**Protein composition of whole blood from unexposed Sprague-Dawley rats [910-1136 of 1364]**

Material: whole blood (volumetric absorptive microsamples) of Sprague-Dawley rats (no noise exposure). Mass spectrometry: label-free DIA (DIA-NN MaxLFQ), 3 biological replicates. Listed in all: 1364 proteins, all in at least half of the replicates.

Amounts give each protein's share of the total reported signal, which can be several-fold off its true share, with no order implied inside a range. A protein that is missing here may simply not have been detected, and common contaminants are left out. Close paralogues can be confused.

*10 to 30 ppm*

| gene name | description |
| --- | --- |
| Aars1 | Alanine--tRNA ligase, cytoplasmic |
| Abce1 | ATP binding cassette subfamily E member 1 |
| Abcg4 | ATP-binding cassette subfamily G member 4 |
| Abraxas2 | Abraxas 2, BRISC complex subunit |
| Acat1 | Acetyl-CoA acetyltransferase, mitochondrial |
| Acly | ATP-citrate synthase |
| Acsl4 | Long-chain-fatty-acid--CoA ligase 4 |
| Actr1a | Alpha-centractin |
| Adcy6 | Adenylate cyclase type 6 |
| Add3 | Gamma-adducin |
| Agt | Angiotensinogen |
| Ak1 | Adenylate kinase isoenzyme 1 |
| Akr7a3 | Aldo-keto reductase family 7 member A3 |
| Aldh16a1 | Aldehyde dehydrogenase family 16 member A1 |
| Angpt1 | Angiopoietin-1 |
| Anxa1 | Annexin A1 |
| Ap3d1 | AP-3 complex subunit delta-1 |
| Ap3s1 | Adaptor related protein complex 3 subunit sigma 1 |
| Apoa5 | Apolipoprotein A-V |
| Apoo | MICOS complex subunit |
| Arhgdia | Rho GDP-dissociation inhibitor 1 |
| Arhgef40 | Rho guanine nucleotide exchange factor 40 |
| Arpc1b | Actin-related protein 2/3 complex subunit 1B |
| Atg9a | Autophagy-related protein 9A |
| Atp11b | Phospholipid-transporting ATPase |
| Atp11c | Phospholipid-transporting ATPase |
| Atp1b1 | Sodium/potassium-transporting ATPase subunit beta-1 |
| Atp2c1 | Calcium-transporting ATPase type 2C member 1 |
| Blmh | Bleomycin hydrolase |
| Bltp3a | Bridge-like lipid transfer protein family member 3A |
| Bmp2k | BMP-2 inducible kinase |
| C8b | Complement component C8 beta chain |
| Cds2 | Phosphatidate cytidylyltransferase 2 |
| Cib1 | Calcium and integrin-binding protein 1 |
| Ckap5 | Cytoskeleton-associated protein 5 |
| Cnp | 2',3'-cyclic-nucleotide 3'-phosphodiesterase |
| Colec11 |  |
| Cops2 | COP9 signalosome complex subunit 2 |
| Cops3 | COP9 signalosome complex subunit 3 |
| Coro1c | Coronin |
| Csnk1a1 |  |
| Csrp1 | Cysteine and glycine-rich protein 1 |
| Ddx3x | RNA helicase |
| Dera | deoxyribose-phosphate aldolase |
| Dhx9 | ATP-dependent RNA helicase A |
| Dld | Dihydrolipoyl dehydrogenase, mitochondrial |
| Dnajb11 | DnaJ homolog subfamily B member 11 |
| Dnajb12 | DnaJ heat shock protein family (Hsp40) member B12 |
| Dnajc11 | DnaJ homolog subfamily C member 11 |
| Dync1h1 | Cytoplasmic dynein 1 heavy chain 1 |
| Dysf | Dysferlin |
| Eci1 | Enoyl-CoA delta isomerase 1, mitochondrial |
| Edc4 | Enhancer of mRNA-decapping protein 4 |
| Eea1 | Early endosome antigen 1 |
| Efr3a | EFR3 homolog A |
| Ehd4 | EH-domain containing 4 |
| Eif3b | Eukaryotic translation initiation factor 3 subunit B |
| Eif3h | Eukaryotic translation initiation factor 3 subunit H |
| Eif3k | Eukaryotic translation initiation factor 3 subunit K |
| Eif4a1 | RNA helicase |
| Eif5b | Eukaryotic translation initiation factor 5B |
| Emc8 | ER membrane protein complex subunit 8 |
| Erap1 | Endoplasmic reticulum aminopeptidase 1 |
| Erbin | Erbb2 interacting protein |
| F10 | Coagulation factor X |
| Farsa | Phenylalanine--tRNA ligase alpha subunit |
| Fh | Fumarate hydratase, mitochondrial |
| Gabarapl2 | Gamma-aminobutyric acid receptor-associated protein-like 2 |
| Gak | Cyclin-G-associated kinase |
| Glo1 | Lactoylglutathione lyase |
| Gsta4 | Glutathione S-transferase alpha-4 |
| Gstm5 | Glutathione S-transferase Mu 5 |
| Gstp1 | Glutathione S-transferase P |
| Habp2 | Factor VII-activating protease |
| Hbs1l | HBS1-like protein |
| Hddc2 | 5'-deoxynucleotidase HDDC2 |
| Hectd4 | HECT domain E3 ubiquitin protein ligase 4 |
| Hnrnpk | Heterogeneous nuclear ribonucleoprotein K |
| Hpse | Heparanase |
| Hsd17b4 | Peroxisomal multifunctional enzyme type 2 |
| Hsdl1 | Inactive hydroxysteroid dehydrogenase-like protein 1 |
| Hspa4 | Heat shock 70 kDa protein 4 |
| Hspa9 | Stress-70 protein, mitochondrial |
| Huwe1 | E3 ubiquitin-protein ligase HUWE1 |
| Iah1 | Isoamyl acetate-hydrolyzing esterase 1 homolog |
| Ilvbl | 2-hydroxyacyl-CoA lyase 2 |
| Ipo4 | Importin 4 |
| Itpa | Inosine triphosphate pyrophosphatase |
| Kalrn | Kalirin |
| Kif13b | Kinesin family member 13B |
| Kif2c | Kinesin-like protein |
| Klkb1 | Plasma kallikrein |
| Larp1 | La ribonucleoprotein 1, translational regulator |
| Lcp2 | Lymphocyte cytosolic protein 2 |
| Lims1 | LIM and senescent cell antigen-like-containing domain protein |
| Lmna | Prelamin-A/C |
| Lpin2 | phosphatidate phosphatase |
| Lrrfip1 | Leucine-rich repeat flightless-interacting protein 1 |
| Lyz1 | Lysozyme C-1 |
| Macroh2a1 | Core histone macro-H2A.1 |
| Man2c1 | Alpha-mannosidase 2C1 |
| Memo1 | Protein MEMO1 |
| Mfsd6 | Major facilitator superfamily domain-containing protein 6 |
| Micall2 | MICAL-like protein 2 |
| Minpp1 | Multiple inositol polyphosphate phosphatase 1 |
| Mogs | Mannosyl-oligosaccharide glucosidase |
| Mt-nd5 | NADH-ubiquinone oxidoreductase chain 5 |
| Mthfd1l | Monofunctional C1-tetrahydrofolate synthase, mitochondrial |
| Mtss1 | MTSS I-BAR domain containing 1 |
| Mvp | Major vault protein |
| Mycbp | Myc binding protein |
| Myh10 | Myosin-10 |
| Mylk | Myosin light chain kinase, smooth muscle |
| Myo1f | Myosin IF |
| Ndufa9 | NADH dehydrogenase [ubiquinone] 1 alpha subcomplex subunit 9, mitochondrial |
| Ndufb10 | NADH dehydrogenase [ubiquinone] 1 beta subcomplex subunit 10 |
| Ndufb4 | NADH dehydrogenase [ubiquinone] 1 beta subcomplex subunit 4 |
| Ndufb9 | NADH dehydrogenase [ubiquinone] 1 beta subcomplex subunit 9 |
| Ndufs1 | NADH-ubiquinone oxidoreductase 75 kDa subunit, mitochondrial |
| Ndufv2 | NADH dehydrogenase [ubiquinone] flavoprotein 2, mitochondrial |
| Nnt | NAD(P) transhydrogenase, mitochondrial |
| Nrp1 | Neuropilin-1 |
| Ogt | UDP-N-acetylglucosamine--peptide N-acetylglucosaminyltransferase 110 kDa subunit |
| Pabpc1 | Polyadenylate-binding protein 1 |
| Pdcd6ip | Programmed cell death 6-interacting protein |
| Pde3a | cGMP-inhibited 3',5'-cyclic phosphodiesterase 3A |
| Pfas | Phosphoribosylformylglycinamidine synthase |
| Pfkm | ATP-dependent 6-phosphofructokinase, muscle type |
| Pgls | 6-phosphogluconolactonase |
| Phactr4 | Phosphatase and actin regulator 4 |
| Pkm | Pyruvate kinase |
| Pon2 | Serum paraoxonase/arylesterase 2 |
| Pros1 | Vitamin K-dependent protein S |
| Psma2 | Proteasome subunit alpha type-2 |
| Psma3 | Proteasome subunit alpha type-3 |
| Psmd1 | 26S proteasome non-ATPase regulatory subunit 1 |
| Psmd12 | 26S proteasome non-ATPase regulatory subunit 12 |
| Psmd13 | 26S proteasome non-ATPase regulatory subunit 13 |
| Psmd3 | 26S proteasome non-ATPase regulatory subunit 3 |
| Psmd9 | 26S proteasome non-ATPase regulatory subunit 9 |
| Psme1 | Proteasome activator complex subunit 1 |
| Psmf1 | Proteasome inhibitor PI31 subunit |
| Ptgir | Prostacyclin receptor |
| Pura | Transcriptional activator protein Pur-alpha |
| Pxdn | Peroxidasin |
| Rack1 | Small ribosomal subunit protein RACK1 |
| Ranbp1 | RAN binding protein 1 |
| Rangap1 | Ran GTPase-activating protein 1 |
| Rars1 | Arginine--tRNA ligase, cytoplasmic |
| Retreg3 | Fam134c protein |
| Rgs10 | Regulator of G-protein signaling 10 |
| Rpl27al7 | Large ribosomal subunit protein uL15 |
| Rpl37a | Large ribosomal subunit protein eL43 |
| Rpsa | Small ribosomal subunit protein uS2 |
| Rusf1 | RUS family member 1 |
| Sccpdh | Saccharopine dehydrogenase-like oxidoreductase |
| Sec11a | Signal peptidase complex catalytic subunit SEC11A |
| Serpina3m | Serpin family A member 3M |
| Serpind1 | Heparin cofactor 2 |
| Serpinf2 | Serpin family F member 2 |
| Sike1 | Suppressor of IKBKE 1 |
| Slc25a12 | Electrogenic aspartate/glutamate antiporter SLC25A12, mitochondrial |
| Slc9a1 | Sodium/hydrogen exchanger 1 |
| Snap29 | Synaptosomal-associated protein 29 |
| Sord | Sorbitol dehydrogenase |
| Sort1 | Sortilin |
| Sppl2a | Signal peptide peptidase-like 2A |
| Sqor | Sulfide:quinone oxidoreductase, mitochondrial |
| Srp68 | Signal recognition particle subunit SRP68 |
| Srsf4 | Serine and arginine rich splicing factor 4 |
| Srsf7 | Serine and arginine rich splicing factor 7 |
| St13 | Hsc70-interacting protein |
| Strn3 | Striatin-3 |
| Stxbp2 | Syntaxin-binding protein 2 |
| Suclg1 | Succinate--CoA ligase [ADP/GDP-forming] subunit alpha, mitochondrial |
| Syk | Tyrosine-protein kinase SYK |
| Taok3 | Serine/threonine-protein kinase TAO3 |
| Tap1 | Antigen peptide transporter 1 |
| Tbc1d24 | TBC1 domain family member 24 |
| Tecr | Very-long-chain enoyl-CoA reductase |
| Tm9sf4 | Transmembrane 9 superfamily member 4 |
| Tmem14c | Transmembrane protein 14C |
| Tmem222 | Transmembrane protein 222 |
| Tmem63b | Transmembrane protein 63B |
| Tmx4 | Thioredoxin-related transmembrane protein 4 |
| Tnpo1 | Transportin-1 |
| Tollip | Toll-interacting protein |
| Trim10 | Tripartite motif-containing 10 |
| Trpv2 | Transient receptor potential cation channel subfamily V member 2 |
| Tspan14 | Tetraspanin |
| Ttyh3 | Protein tweety homolog |
| Uba1 | Ubiquitin-like modifier-activating enzyme 1 |
| Ubash3b | Ubiquitin associated and SH3 domain containing, B |
| Uggt1 | UDP-glucose:glycoprotein glucosyltransferase 1 |
| Uqcrb | Cytochrome b-c1 complex subunit 7 |
| Urod | Uroporphyrinogen decarboxylase |
| Use1 | Vesicle transport protein USE1 |
| Uso1 | General vesicular transport factor p115 |
| Vac14 | Protein VAC14 homolog |
| Vamp7 | Vesicle-associated membrane protein 7 |
| Wdr77 | Methylosome protein WDR77 |
| Wdr91 | WD repeat-containing protein 91 |
| Xpo1 | Exportin-1 |
| Ypel4 | Protein yippee-like |

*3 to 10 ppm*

| gene | name |
| --- | --- |
| Arhgef2 | Rho guanine nucleotide exchange factor 2 |
| Ate1 | Arginyl-tRNA--protein transferase 1 |
| Atg3 | Ubiquitin-like-conjugating enzyme ATG3 |
| Atp6v1d | V-type proton ATPase subunit D |
| Chp1 | Calcineurin B homologous protein 1 |
| Cst3 | Cystatin-C |
| Eif3c | Eukaryotic translation initiation factor 3 subunit C |
| Etf1 | Eukaryotic peptide chain release factor subunit 1 |
| Exoc3l4 | Exocyst complex component 3-like protein 4 |
| Galnt1 | Polypeptide N-acetylgalactosaminyltransferase 1 |
| Gnai3 | Guanine nucleotide-binding protein G(i) subunit alpha-3 |
| Ifrd2 | Interferon-related developmental regulator 2 |
| Kcna3 | Potassium voltage-gated channel subfamily A member 3 |
| Lancl1 | Glutathione S-transferase LANCL1 |
| Lypla2 | Acyl-protein thioesterase 2 |
| Ndufa13 | NADH dehydrogenase [ubiquinone] 1 alpha subcomplex subunit 13 |
| Nucb1 | Nucleobindin-1 |
| Psmd2 | 26S proteasome non-ATPase regulatory subunit 2 |
| Rap2a |  |
| Rp2 | Protein XRP2 |
| Sec61a1 | Protein transport protein Sec61 subunit alpha isoform 1 |
| Sirt2 | NAD-dependent protein deacetylase sirtuin-2 |
| Slc7a1 | High affinity cationic amino acid transporter 1 |